**MRPL23, Large ribosomal subunit protein uL23m, Sus scrofa**

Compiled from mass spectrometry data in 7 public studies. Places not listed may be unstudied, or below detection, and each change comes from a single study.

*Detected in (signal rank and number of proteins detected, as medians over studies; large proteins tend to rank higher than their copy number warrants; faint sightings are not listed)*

- liver — #1900 of 5600 (1 study)
- pancreatic ductal organoids — #3000 of 8300 (1 study)
- anterior pituitary cells — #2600 of 6400 (1 study)
- pancreas — #3100 of 6500 (2 studies, 3000 to 3300)
- pituitary gland — #3800 of 6400 (1 study)

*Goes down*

- backfat of Ningxiang barrow pigs; 360 days vs 60 days of age: 1.3× (n=3)